**Maternal serum proteins three months postpartum compared with the third trimester in humans**

Serum from the same mothers was compared between the start of the third trimester and three months after birth. During pregnancy the placenta secretes large amounts of hormones and glycoproteins into maternal blood. The liver also raises several carrier and clotting proteins under the high estrogen levels of pregnancy.

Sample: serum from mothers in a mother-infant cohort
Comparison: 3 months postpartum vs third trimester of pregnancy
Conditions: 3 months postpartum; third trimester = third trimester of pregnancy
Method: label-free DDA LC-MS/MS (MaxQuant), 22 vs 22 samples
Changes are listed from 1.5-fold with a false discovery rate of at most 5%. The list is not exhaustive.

Of 385 proteins tested, 47 were higher and 56 lower in “3 months postpartum” than in “third trimester”.

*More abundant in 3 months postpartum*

| symbol | fold | same direction in |
| --- | --- | --- |
| SERPINA5 | 9.6-fold | 11/11 |
| COMP | 4.1-fold | 18/20 |
| DBH | 4-fold | 19/19 |
| HGFAC | 3.5-fold | 22/22 |
| ACAN | 2.9-fold | 4/4 |
| CFD | 2.7-fold | 20/21 |
| SOD3 | 2.4-fold | 5/5 |
| PON3 | 2.3-fold | 19/20 |
| CLEC3B | 2.2-fold | 22/22 |
| F11 | 2.1-fold | 22/22 |
| PGLYRP2 | 2-fold | 22/22 |
| PF4V1 | 2-fold | 9/10 |
| SIRPA/SIRPG | 2-fold | 15/20 |
| ANTXR2 | 2-fold | 7/7 |
| IGHV1-45 | 1.9-fold | 6/6 |
| BCHE | 1.9-fold | 19/22 |
| HRG | 1.9-fold | 22/22 |
| F13A1 | 1.9-fold | 16/20 |
| PLEC | 1.9-fold | 11/14 |
| VASN | 1.9-fold | 17/22 |
| APOF | 1.8-fold | 20/22 |
| SERPING1 | 1.8-fold | 22/22 |
| PLTP | 1.8-fold | 18/22 |
| SELL | 1.7-fold | 21/22 |
| IGHV2-26 | 1.7-fold | 20/22 |
| ORM2 | 1.7-fold | 22/22 |
| LUM | 1.7-fold | 22/22 |
| ORM1 | 1.7-fold | 21/22 |
| IGLV4-69 | 1.7-fold | 16/22 |
| LCP1 | 1.6-fold | 17/22 |
| TNXB | 1.6-fold | 17/22 |
| HBB | 1.6-fold | 17/22 |
| SH3BGRL3 | 1.6-fold | 16/17 |
| IGHV4-4 | 1.6-fold | 18/21 |
| IGHV4-61/IGHV4-4/IGHV4-31 | 1.6-fold | 22/22 |
| APOA4 | 1.6-fold | 21/22 |
| HBD/HBB | 1.6-fold | 16/22 |
| IGHV5-51 | 1.6-fold | 20/22 |
| IGHV4-31 | 1.6-fold | 18/20 |
| GSN | 1.6-fold | 22/22 |
| IGHV4-28 | 1.6-fold | 22/22 |
| CDH5 | 1.5-fold | 18/22 |
| ACTB/ACTG1 | 1.5-fold | 18/22 |
| MYH6 | 1.5-fold | 12/14 |
| IGLV5-45 | 1.5-fold | 13/13 |
| FCN2 | 1.5-fold | 19/22 |
| SPARC | 1.5-fold | 17/22 |

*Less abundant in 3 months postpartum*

| gene | fold | same direction in |
| --- | --- | --- |
| PRG2 | 140-fold | 10/10 |
| CSH2/CSH1/GH1/… | 130-fold | 4/4 |
| PSG9 | 99-fold | 14/14 |
| PSG1/PSG2 | 96-fold | 3/3 |
| PSG7/PSG3/PSG1 | 94-fold | 3/3 |
| PSG3/PSG8/PSG1/… | 55-fold | 2/2 |
| PZP | 22-fold | 22/22 |
| ADAM12 | 18-fold | 5/5 |
| PSG4/PSG7/PSG3/… | 17-fold | 9/9 |
| SHBG | 16-fold | 22/22 |
| PAPPA | 7.8-fold | 18/19 |
| FGB | 6.7-fold | 21/21 |
| ENPP2 | 5.3-fold | 18/19 |
| AGT | 4.6-fold | 22/22 |
| CRP | 4-fold | 14/16 |
| FETUB | 4-fold | 22/22 |
| FGG | 3.6-fold | 18/20 |
| LGALS3BP | 3.5-fold | 22/22 |
| F7 | 3.4-fold | 21/21 |
| CAMP | 3.4-fold | 21/22 |
| FBLN1 | 3-fold | 22/22 |
| LBP | 2.8-fold | 22/22 |
| VWF | 2.7-fold | 19/22 |
| MASP2 | 2.5-fold | 22/22 |
| GPLD1 | 2.5-fold | 22/22 |
| SERPINA7 | 2.5-fold | 22/22 |
| PCYOX1 | 2.5-fold | 21/22 |
| PIGR | 2.5-fold | 21/22 |
| SERPINA11 | 2.5-fold | 7/7 |
| IGF1 | 2.5-fold | 14/16 |
| PROZ | 2.3-fold | 22/22 |
| APOC4 | 2.3-fold | 20/22 |
| EXT2 | 2.2-fold | 8/9 |
| CSF1R | 2.2-fold | 11/12 |
| PVR | 2.1-fold | 19/20 |
| MINPP1 | 2-fold | 8/10 |
| VTN | 2-fold | 22/22 |
| QSOX1 | 2-fold | 18/22 |
| TGFBI | 1.9-fold | 20/22 |
| FGA | 1.9-fold | 21/22 |
| F12 | 1.8-fold | 22/22 |
| HABP2 | 1.8-fold | 22/22 |
| SERPINA6 | 1.8-fold | 21/22 |
| LPA | 1.8-fold | 16/22 |
| GC | 1.8-fold | 22/22 |
| AFM | 1.7-fold | 22/22 |
| CP | 1.7-fold | 22/22 |
| SERPINA10 | 1.7-fold | 19/22 |
| PROCR | 1.6-fold | 10/13 |
| SERPINA1 | 1.6-fold | 22/22 |
| EFEMP1 | 1.6-fold | 20/22 |
| APOC3 | 1.6-fold | 20/22 |
| IGFALS | 1.6-fold | 22/22 |

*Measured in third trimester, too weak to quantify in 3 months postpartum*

| gene | replicates detected |
| --- | --- |
| PSG8/PSG1 | 22/22 |
| LNPEP | 21/22 |
| PSG5 | 19/22 |

The largest drops are placental products (pregnancy-specific beta-1-glycoproteins, placental lactogen, the pappalysin partner proMBP (PRG2) and ADAM12), along with pregnancy zone protein. Estrogen-responsive liver proteins also fall, including sex hormone-binding globulin, angiotensinogen, thyroxine-binding globulin and fibrinogen.